**CL 18:2_16:1_16:1_18:1**

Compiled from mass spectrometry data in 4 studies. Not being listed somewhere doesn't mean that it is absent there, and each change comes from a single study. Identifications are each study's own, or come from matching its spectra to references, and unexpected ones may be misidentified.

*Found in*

- liver (Mus musculus)  2 studies
- A549 cells (Homo sapiens)  1 study
- LS174T cells (Homo sapiens)  1 study
- A375 cells (Homo sapiens)  1 study